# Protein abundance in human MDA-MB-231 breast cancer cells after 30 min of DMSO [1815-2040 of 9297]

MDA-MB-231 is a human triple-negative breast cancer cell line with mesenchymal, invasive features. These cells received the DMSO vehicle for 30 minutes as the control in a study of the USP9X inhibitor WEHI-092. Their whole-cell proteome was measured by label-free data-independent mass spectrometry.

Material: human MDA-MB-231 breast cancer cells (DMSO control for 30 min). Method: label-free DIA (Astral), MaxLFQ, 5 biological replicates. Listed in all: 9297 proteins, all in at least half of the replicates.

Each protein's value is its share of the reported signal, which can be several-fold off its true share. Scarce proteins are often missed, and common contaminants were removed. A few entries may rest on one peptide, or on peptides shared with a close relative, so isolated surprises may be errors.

{"gene": "NDRG3", "name": "Protein NDRG3", "abundance (ppm)": 68}
{"gene": "CISD2", "name": "CDGSH iron-sulfur domain-containing protein 2", "abundance (ppm)": 68}
{"gene": "COA3", "name": "Cytochrome c oxidase assembly factor 3 homolog, mitochondrial", "abundance (ppm)": 68}
{"gene": "PSMD14", "name": "26S proteasome non-ATPase regulatory subunit 14", "abundance (ppm)": 68}
{"gene": "NDUFA13", "name": "NADH dehydrogenase [ubiquinone] 1 alpha subcomplex subunit 13", "abundance (ppm)": 68}
{"gene": "RFC5", "name": "Replication factor C subunit 5", "abundance (ppm)": 68}
{"gene": "MRPL4", "name": "Large ribosomal subunit protein uL4m", "abundance (ppm)": 68}
{"gene": "CDC23", "name": "Cell division cycle protein 23 homolog", "abundance (ppm)": 68}
{"gene": "NHLRC2", "name": "NHL repeat-containing protein 2", "abundance (ppm)": 68}
{"gene": "LYPLA1", "name": "Acyl-protein thioesterase 1", "abundance (ppm)": 68}
{"gene": "DAP3", "name": "Small ribosomal subunit protein mS29", "abundance (ppm)": 68}
{"gene": "TACC3", "name": "Transforming acidic coiled-coil-containing protein 3", "abundance (ppm)": 68}
{"gene": "BACC1", "name": "BPTF-associated chromatin complex component 1", "abundance (ppm)": 68}
{"gene": "TWF2", "name": "Twinfilin-2", "abundance (ppm)": 68}
{"gene": "TAP1", "name": "Antigen peptide transporter 1", "abundance (ppm)": 68}
{"gene": "SCCPDH", "name": "Saccharopine dehydrogenase-like oxidoreductase", "abundance (ppm)": 67}
{"gene": "GCSH", "name": "Glycine cleavage system H protein, mitochondrial", "abundance (ppm)": 67}
{"gene": "PMPCA", "name": "Mitochondrial-processing peptidase subunit alpha", "abundance (ppm)": 67}
{"gene": "TXLNA", "name": "Alpha-taxilin", "abundance (ppm)": 67}
{"gene": "SON", "name": "Protein SON", "abundance (ppm)": 67}
{"gene": "UCK2", "name": "Uridine-cytidine kinase 2", "abundance (ppm)": 67}
{"gene": "CSTF2T", "name": "Cleavage stimulation factor subunit 2 tau variant", "abundance (ppm)": 67}
{"gene": "USP7", "name": "Ubiquitin carboxyl-terminal hydrolase 7", "abundance (ppm)": 67}
{"gene": "ACSS2", "name": "Acetyl-coenzyme A synthetase, cytoplasmic", "abundance (ppm)": 67}
{"gene": "RWDD1", "name": "RWD domain-containing protein 1", "abundance (ppm)": 67}
{"gene": "PALLD", "name": "Palladin", "abundance (ppm)": 67}
{"gene": "DYNC1LI2", "name": "Cytoplasmic dynein 1 light intermediate chain 2", "abundance (ppm)": 67}
{"gene": "RABEP1", "name": "Rab GTPase-binding effector protein 1", "abundance (ppm)": 67}
{"gene": "PMM2", "name": "Phosphomannomutase 2", "abundance (ppm)": 67}
{"gene": "ITM2B", "name": "Integral membrane protein 2B", "abundance (ppm)": 67}
{"gene": "ME1", "name": "NADP-dependent malic enzyme", "abundance (ppm)": 67}
{"gene": "FLII", "name": "Protein flightless-1 homolog", "abundance (ppm)": 66}
{"gene": "CBX1", "name": "Chromobox protein homolog 1", "abundance (ppm)": 66}
{"gene": "NUBP2", "name": "Cytosolic Fe-S cluster assembly factor NUBP2", "abundance (ppm)": 66}
{"gene": "NFU1", "name": "NFU1 iron-sulfur cluster scaffold homolog, mitochondrial", "abundance (ppm)": 66}
{"gene": "CETN2", "name": "Centrin-2", "abundance (ppm)": 66}
{"gene": "MFGE8", "name": "Lactadherin", "abundance (ppm)": 66}
{"gene": "GPS1", "name": "COP9 signalosome complex subunit 1", "abundance (ppm)": 66}
{"gene": "DHCR24", "name": "Delta(24)-sterol reductase", "abundance (ppm)": 66}
{"gene": "SLC25A10", "name": "Mitochondrial dicarboxylate carrier", "abundance (ppm)": 66}
{"gene": "SNX6", "name": "Sorting nexin-6", "abundance (ppm)": 66}
{"gene": "MXRA7", "name": "Matrix-remodeling-associated protein 7", "abundance (ppm)": 66}
{"gene": "MRPS22", "name": "Small ribosomal subunit protein mS22", "abundance (ppm)": 66}
{"gene": "XPNPEP1", "name": "Xaa-Pro aminopeptidase 1", "abundance (ppm)": 66}
{"gene": "FERMT2", "name": "Fermitin family homolog 2", "abundance (ppm)": 66}
{"gene": "GUK1", "name": "Guanylate kinase", "abundance (ppm)": 66}
{"gene": "ELAC2", "name": "Zinc phosphodiesterase ELAC protein 2", "abundance (ppm)": 66}
{"gene": "GBA1", "name": "Lysosomal acid glucosylceramidase", "abundance (ppm)": 66}
{"gene": "TJP2", "name": "Tight junction protein 2", "abundance (ppm)": 66}
{"gene": "PTMS", "name": "Parathymosin", "abundance (ppm)": 66}
{"gene": "HCCS", "name": "Holocytochrome c-type synthase", "abundance (ppm)": 66}
{"gene": "LACTB2", "name": "Endoribonuclease LACTB2", "abundance (ppm)": 66}
{"gene": "CUL5", "name": "Cullin-5", "abundance (ppm)": 66}
{"gene": "BYSL", "name": "Bystin", "abundance (ppm)": 66}
{"gene": "RFC4", "name": "Replication factor C subunit 4", "abundance (ppm)": 66}
{"gene": "CRIP2", "name": "Cysteine-rich protein 2", "abundance (ppm)": 65}
{"gene": "HACD3", "name": "Very-long-chain (3R)-3-hydroxyacyl-CoA dehydratase 3", "abundance (ppm)": 65}
{"gene": "MAGT1", "name": "Dolichyl-diphosphooligosaccharide--protein glycosyltransferase subunit MAGT1", "abundance (ppm)": 65}
{"gene": "NUP153", "name": "Nuclear pore complex protein Nup153", "abundance (ppm)": 65}
{"gene": "ZRANB2", "name": "Zinc finger Ran-binding domain-containing protein 2", "abundance (ppm)": 65}
{"gene": "RRM2", "name": "Ribonucleoside-diphosphate reductase subunit M2", "abundance (ppm)": 65}
{"gene": "CSTF3", "name": "Cleavage stimulation factor subunit 3", "abundance (ppm)": 65}
{"gene": "SNAP23", "name": "Synaptosomal-associated protein 23", "abundance (ppm)": 65}
{"gene": "UBE2T", "name": "Ubiquitin-conjugating enzyme E2 T", "abundance (ppm)": 65}
{"gene": "PSMB10", "name": "Proteasome subunit beta type-10", "abundance (ppm)": 65}
{"gene": "EEA1", "name": "Early endosome antigen 1", "abundance (ppm)": 65}
{"gene": "MPST", "name": "3-mercaptopyruvate sulfurtransferase", "abundance (ppm)": 65}
{"gene": "COX7C", "name": "Cytochrome c oxidase subunit 7C, mitochondrial", "abundance (ppm)": 65}
{"gene": "MRPL15", "name": "Large ribosomal subunit protein uL15m", "abundance (ppm)": 65}
{"gene": "LNPEP", "name": "Leucyl-cystinyl aminopeptidase", "abundance (ppm)": 65}
{"gene": "NT5C3A", "name": "Cytosolic 5'-nucleotidase 3A", "abundance (ppm)": 65}
{"gene": "TRAPPC3", "name": "Trafficking protein particle complex subunit 3", "abundance (ppm)": 65}
{"gene": "ATP5F1D", "name": "ATP synthase F(1) complex subunit delta, mitochondrial", "abundance (ppm)": 65}
{"gene": "GNAI3", "name": "Guanine nucleotide-binding protein G(i) subunit alpha-3", "abundance (ppm)": 65}
{"gene": "CEP170", "name": "Centrosomal protein of 170 kDa", "abundance (ppm)": 65}
{"gene": "TST", "name": "Thiosulfate sulfurtransferase", "abundance (ppm)": 64}
{"gene": "PRPF4", "name": "U4/U6 small nuclear ribonucleoprotein Prp4", "abundance (ppm)": 64}
{"gene": "RAPH1", "name": "Ras-associated and pleckstrin homology domains-containing protein 1", "abundance (ppm)": 64}
{"gene": "PRPSAP2", "name": "Phosphoribosyl pyrophosphate synthase-associated protein 2", "abundance (ppm)": 64}
{"gene": "NUP43", "name": "Nucleoporin Nup43", "abundance (ppm)": 64}
{"gene": "WBP2", "name": "WW domain-binding protein 2", "abundance (ppm)": 64}
{"gene": "MRPL53", "name": "Large ribosomal subunit protein mL53", "abundance (ppm)": 64}
{"gene": "LEMD2", "name": "LEM domain-containing protein 2", "abundance (ppm)": 64}
{"gene": "SLC25A13", "name": "Electrogenic aspartate/glutamate antiporter SLC25A13, mitochondrial", "abundance (ppm)": 64}
{"gene": "MTOR", "name": "Serine/threonine-protein kinase mTOR", "abundance (ppm)": 64}
{"gene": "RBM4", "name": "RNA-binding protein 4", "abundance (ppm)": 64}
{"gene": "PCBP3", "name": "Poly(rC)-binding protein 3", "abundance (ppm)": 64}
{"gene": "SLC7A5", "name": "Large neutral amino acids transporter small subunit 1", "abundance (ppm)": 64}
{"gene": "COL13A1", "name": "Collagen alpha-1(XIII) chain", "abundance (ppm)": 64}
{"gene": "XPO5", "name": "Exportin-5", "abundance (ppm)": 64}
{"gene": "STX6", "name": "Syntaxin-6", "abundance (ppm)": 64}
{"gene": "CENPF", "name": "Centromere protein F", "abundance (ppm)": 64}
{"gene": "TPX2", "name": "Targeting protein for Xklp2", "abundance (ppm)": 64}
{"gene": "PRKCI", "name": "Protein kinase C iota type", "abundance (ppm)": 64}
{"gene": "MBP", "name": "Myelin basic protein", "abundance (ppm)": 64}
{"gene": "MRPS30", "name": "Large ribosomal subunit protein mL65", "abundance (ppm)": 64}
{"gene": "DDX41", "name": "Probable ATP-dependent RNA helicase DDX41", "abundance (ppm)": 63}
{"gene": "NDUFA10", "name": "NADH dehydrogenase [ubiquinone] 1 alpha subcomplex subunit 10, mitochondrial", "abundance (ppm)": 63}
{"gene": "FHL2", "name": "Four and a half LIM domains protein 2", "abundance (ppm)": 63}
{"gene": "TCIRG1", "name": "V-type proton ATPase 116 kDa subunit a 3", "abundance (ppm)": 63}
{"gene": "TACO1", "name": "Translational activator of cytochrome c oxidase 1", "abundance (ppm)": 63}
{"gene": "TBL2", "name": "Transducin beta-like protein 2", "abundance (ppm)": 63}
{"gene": "OPA1", "name": "Dynamin-like GTPase OPA1, mitochondrial", "abundance (ppm)": 63}
{"gene": "NUP35", "name": "Nucleoporin NUP35", "abundance (ppm)": 63}
{"gene": "RNF2", "name": "E3 ubiquitin-protein ligase RING2", "abundance (ppm)": 63}
{"gene": "CHMP4A", "name": "Charged multivesicular body protein 4a", "abundance (ppm)": 63}
{"gene": "VAMP3", "name": "Vesicle-associated membrane protein 3", "abundance (ppm)": 63}
{"gene": "TRIR", "name": "Telomerase RNA component interacting RNase", "abundance (ppm)": 63}
{"gene": "SDF2", "name": "Stromal cell-derived factor 2", "abundance (ppm)": 63}
{"gene": "CAV2", "name": "Caveolin-2", "abundance (ppm)": 63}
{"gene": "CFL2", "name": "Cofilin-2", "abundance (ppm)": 63}
{"gene": "GSDME", "name": "Gasdermin-E", "abundance (ppm)": 63}
{"gene": "ENDOD1", "name": "Endonuclease domain-containing 1 protein", "abundance (ppm)": 63}
{"gene": "RER1", "name": "Protein RER1", "abundance (ppm)": 63}
{"gene": "SMC4", "name": "Structural maintenance of chromosomes protein 4", "abundance (ppm)": 63}
{"gene": "YTHDF2", "name": "YTH domain-containing family protein 2", "abundance (ppm)": 63}
{"gene": "SMC1A", "name": "Structural maintenance of chromosomes protein 1A", "abundance (ppm)": 63}
{"gene": "ALG2", "name": "Alpha-1,3/1,6-mannosyltransferase ALG2", "abundance (ppm)": 62}
{"gene": "NDUFS8", "name": "NADH dehydrogenase [ubiquinone] iron-sulfur protein 8, mitochondrial", "abundance (ppm)": 62}
{"gene": "C3", "name": "Complement C3", "abundance (ppm)": 62}
{"gene": "SDF2L1", "name": "Stromal cell-derived factor 2-like protein 1", "abundance (ppm)": 62}
{"gene": "NAXE", "name": "NAD(P)H-hydrate epimerase", "abundance (ppm)": 62}
{"gene": "SCFD1", "name": "Sec1 family domain-containing protein 1", "abundance (ppm)": 62}
{"gene": "FAM162A", "name": "Protein FAM162A", "abundance (ppm)": 62}
{"gene": "FAM98B", "name": "Protein FAM98B", "abundance (ppm)": 62}
{"gene": "SDF4", "name": "45 kDa calcium-binding protein", "abundance (ppm)": 62}
{"gene": "SRPRA", "name": "Signal recognition particle receptor subunit alpha", "abundance (ppm)": 62}
{"gene": "MTG1", "name": "Mitochondrial ribosome-associated GTPase 1", "abundance (ppm)": 62}
{"gene": "MRPL57", "name": "Large ribosomal subunit protein mL63", "abundance (ppm)": 62}
{"gene": "RBBP9", "name": "Serine hydrolase RBBP9", "abundance (ppm)": 62}
{"gene": "IRGQ", "name": "Immunity-related GTPase family Q protein", "abundance (ppm)": 62}
{"gene": "KCTD12", "name": "BTB/POZ domain-containing protein KCTD12", "abundance (ppm)": 62}
{"gene": "ARHGAP18", "name": "Rho GTPase-activating protein 18", "abundance (ppm)": 62}
{"gene": "RRAS", "name": "Ras-related protein R-Ras", "abundance (ppm)": 61}
{"gene": "PAWR", "name": "PRKC apoptosis WT1 regulator protein", "abundance (ppm)": 61}
{"gene": "H1-10", "name": "Histone H1.10", "abundance (ppm)": 61}
{"gene": "MRPL14", "name": "Large ribosomal subunit protein uL14m", "abundance (ppm)": 61}
{"gene": "ARL6IP4", "name": "ADP-ribosylation factor-like protein 6-interacting protein 4", "abundance (ppm)": 61}
{"gene": "RTF2", "name": "Replication termination factor 2", "abundance (ppm)": 61}
{"gene": "PHC2", "name": "Polyhomeotic-like protein 2", "abundance (ppm)": 61}
{"gene": "RRS1", "name": "Ribosome biogenesis regulatory protein homolog", "abundance (ppm)": 61}
{"gene": "TRAM2", "name": "Translocating chain-associated membrane protein 2", "abundance (ppm)": 61}
{"gene": "PPP1R7", "name": "Protein phosphatase 1 regulatory subunit 7", "abundance (ppm)": 61}
{"gene": "POLR2G", "name": "DNA-directed RNA polymerase II subunit RPB7", "abundance (ppm)": 61}
{"gene": "RPL7L1", "name": "Ribosomal protein uL30-like", "abundance (ppm)": 61}
{"gene": "NDUFAF2", "name": "NADH dehydrogenase [ubiquinone] 1 alpha subcomplex assembly factor 2", "abundance (ppm)": 61}
{"gene": "SAMHD1", "name": "Deoxynucleoside triphosphate triphosphohydrolase SAMHD1", "abundance (ppm)": 61}
{"gene": "IST1", "name": "IST1 homolog", "abundance (ppm)": 61}
{"gene": "CLDND1", "name": "Claudin domain-containing protein 1", "abundance (ppm)": 61}
{"gene": "RBM12", "name": "RNA-binding protein 12", "abundance (ppm)": 61}
{"gene": "JAGN1", "name": "Protein jagunal homolog 1", "abundance (ppm)": 61}
{"gene": "DNAJC7", "name": "DnaJ homolog subfamily C member 7", "abundance (ppm)": 61}
{"gene": "PGP", "name": "Glycerol-3-phosphate phosphatase", "abundance (ppm)": 61}
{"gene": "EIF2B3", "name": "Translation initiation factor eIF2B subunit gamma", "abundance (ppm)": 61}
{"gene": "IGF2R", "name": "Cation-independent mannose-6-phosphate receptor", "abundance (ppm)": 60}
{"gene": "TSNAX", "name": "Translin-associated protein X", "abundance (ppm)": 60}
{"gene": "TMEM165", "name": "Putative divalent cation/proton antiporter TMEM165", "abundance (ppm)": 60}
{"gene": "LANCL1", "name": "Glutathione S-transferase LANCL1", "abundance (ppm)": 60}
{"gene": "MYD88", "name": "Myeloid differentiation primary response protein MyD88", "abundance (ppm)": 60}
{"gene": "CST1", "name": "Cystatin-SN", "abundance (ppm)": 60}
{"gene": "ILVBL", "name": "2-hydroxyacyl-CoA lyase 2", "abundance (ppm)": 60}
{"gene": "COMMD8", "name": "COMM domain-containing protein 8", "abundance (ppm)": 60}
{"gene": "APP", "name": "Amyloid-beta precursor protein", "abundance (ppm)": 60}
{"gene": "MPHOSPH6", "name": "M-phase phosphoprotein 6", "abundance (ppm)": 60}
{"gene": "LBR", "name": "Delta(14)-sterol reductase LBR", "abundance (ppm)": 60}
{"gene": "RIC8A", "name": "Chaperone Ric-8A", "abundance (ppm)": 60}
{"gene": "NOMO1", "name": "BOS complex subunit NOMO1", "abundance (ppm)": 60}
{"gene": "NOL3", "name": "Nucleolar protein 3", "abundance (ppm)": 60}
{"gene": "GID8", "name": "Glucose-induced degradation protein 8 homolog", "abundance (ppm)": 60}
{"gene": "RAD23A", "name": "UV excision repair protein RAD23 homolog A", "abundance (ppm)": 60}
{"gene": "MAN2B1", "name": "Lysosomal alpha-mannosidase", "abundance (ppm)": 60}
{"gene": "LSM2", "name": "U6 snRNA-associated Sm-like protein LSm2", "abundance (ppm)": 60}
{"gene": "FKBP8", "name": "Peptidyl-prolyl cis-trans isomerase FKBP8", "abundance (ppm)": 60}
{"gene": "KCMF1", "name": "E3 ubiquitin-protein ligase KCMF1", "abundance (ppm)": 60}
{"gene": "SRPRB", "name": "Signal recognition particle receptor subunit beta", "abundance (ppm)": 60}
{"gene": "SMARCA5", "name": "SWI/SNF-related matrix-associated actin-dependent regulator of chromatin subfamily A member 5", "abundance (ppm)": 60}
{"gene": "NUDT2", "name": "Bis(5'-nucleosyl)-tetraphosphatase [asymmetrical]", "abundance (ppm)": 60}
{"gene": "LCP1", "name": "Plastin-2", "abundance (ppm)": 60}
{"gene": "UBR4", "name": "E3 ubiquitin-protein ligase UBR4", "abundance (ppm)": 59}
{"gene": "TTC9C", "name": "Tetratricopeptide repeat protein 9C", "abundance (ppm)": 59}
{"gene": "TNS3", "name": "Tensin-3", "abundance (ppm)": 59}
{"gene": "RRP12", "name": "RRP12-like protein", "abundance (ppm)": 59}
{"gene": "HEATR1", "name": "HEAT repeat-containing protein 1", "abundance (ppm)": 59}
{"gene": "EML4", "name": "Echinoderm microtubule-associated protein-like 4", "abundance (ppm)": 59}
{"gene": "ETHE1", "name": "Persulfide dioxygenase ETHE1, mitochondrial", "abundance (ppm)": 59}
{"gene": "METAP2", "name": "Methionine aminopeptidase 2", "abundance (ppm)": 59}
{"gene": "TFE3", "name": "Transcription factor E3", "abundance (ppm)": 59}
{"gene": "NCAPG", "name": "Condensin complex subunit 3", "abundance (ppm)": 59}
{"gene": "COX15", "name": "Heme A synthase COX15", "abundance (ppm)": 59}
{"gene": "THYN1", "name": "Thymocyte nuclear protein 1", "abundance (ppm)": 59}
{"gene": "CD47", "name": "Leukocyte surface antigen CD47", "abundance (ppm)": 59}
{"gene": "SLC25A22", "name": "Mitochondrial glutamate carrier 1", "abundance (ppm)": 59}
{"gene": "SDHC", "name": "Succinate dehydrogenase cytochrome b560 subunit, mitochondrial", "abundance (ppm)": 59}
{"gene": "PHF5A", "name": "PHD finger-like domain-containing protein 5A", "abundance (ppm)": 59}
{"gene": "HLA-H", "name": "Putative HLA class I histocompatibility antigen, alpha chain H", "abundance (ppm)": 59}
{"gene": "NUP54", "name": "Nucleoporin p54", "abundance (ppm)": 59}
{"gene": "SPANXC", "name": "Sperm protein associated with the nucleus on the X chromosome C", "abundance (ppm)": 59}
{"gene": "SLC35A4", "name": "SLC35A4 upstream open reading frame protein", "abundance (ppm)": 59}
{"gene": "PARP4", "name": "Protein mono-ADP-ribosyltransferase PARP4", "abundance (ppm)": 59}
{"gene": "NDE1", "name": "Nuclear distribution protein nudE homolog 1", "abundance (ppm)": 59}
{"gene": "MTCH1", "name": "Mitochondrial carrier homolog 1", "abundance (ppm)": 59}
{"gene": "UBE2G2", "name": "Ubiquitin-conjugating enzyme E2 G2", "abundance (ppm)": 59}
{"gene": "PDP1", "name": "[Pyruvate dehydrogenase [acetyl-transferring]]-phosphatase 1, mitochondrial", "abundance (ppm)": 59}
{"gene": "WDR70", "name": "WD repeat-containing protein 70", "abundance (ppm)": 59}
{"gene": "ACOT1", "name": "Acyl-coenzyme A thioesterase 1", "abundance (ppm)": 59}
{"gene": "GOLIM4", "name": "Golgi integral membrane protein 4", "abundance (ppm)": 58}
{"gene": "ARHGAP17", "name": "Rho GTPase-activating protein 17", "abundance (ppm)": 58}
{"gene": "TAPBP", "name": "Tapasin", "abundance (ppm)": 58}
{"gene": "PYCARD", "name": "Apoptosis-associated speck-like protein containing a CARD", "abundance (ppm)": 58}
{"gene": "ACAA1", "name": "3-ketoacyl-CoA thiolase, peroxisomal", "abundance (ppm)": 58}
{"gene": "DRG1", "name": "Developmentally-regulated GTP-binding protein 1", "abundance (ppm)": 58}
{"gene": "SPC24", "name": "Kinetochore protein Spc24", "abundance (ppm)": 58}
{"gene": "MRPS31", "name": "Small ribosomal subunit protein mS31", "abundance (ppm)": 58}
{"gene": "CRYZL1", "name": "Quinone oxidoreductase-like protein 1", "abundance (ppm)": 58}
{"gene": "MOCOS", "name": "Molybdenum cofactor sulfurase", "abundance (ppm)": 58}
{"gene": "MMP24OS", "name": "Protein MMP24OS", "abundance (ppm)": 58}
{"gene": "EIF2B1", "name": "Translation initiation factor eIF2B subunit alpha", "abundance (ppm)": 58}
{"gene": "SPART", "name": "Spartin", "abundance (ppm)": 58}
{"gene": "FOSL1", "name": "Fos-related antigen 1", "abundance (ppm)": 58}
{"gene": "COASY", "name": "Bifunctional coenzyme A synthase", "abundance (ppm)": 58}
{"gene": "MRPS35", "name": "Small ribosomal subunit protein mS35", "abundance (ppm)": 58}
{"gene": "QDPR", "name": "Dihydropteridine reductase", "abundance (ppm)": 58}
{"gene": "MTREX", "name": "Exosome RNA helicase MTR4", "abundance (ppm)": 58}
{"gene": "DHX30", "name": "ATP-dependent RNA helicase DHX30", "abundance (ppm)": 58}
{"gene": "TBC1D23", "name": "TBC1 domain family member 23", "abundance (ppm)": 58}
{"gene": "AFAP1L2", "name": "Actin filament-associated protein 1-like 2", "abundance (ppm)": 58}